# Mus musculus Cilia- and flagella- associated protein 210 (Cfap210)

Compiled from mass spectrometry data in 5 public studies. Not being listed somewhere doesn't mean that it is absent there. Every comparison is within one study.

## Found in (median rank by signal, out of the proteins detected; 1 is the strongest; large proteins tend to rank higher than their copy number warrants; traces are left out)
- sperm [rank 880 of 4600 (2 studies, 800 to 960)]
- forebrain [rank 5100 of 7600 (1 study)]

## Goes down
- Tmem232 knockout vs wild type [sperm from the cauda epididymis of 8-week-old male mice]: 3x (n=3)
- early diplotene vs late pachytene spermatocytes [sorted male germ cells from mouse testis]: 1.7x (n=3)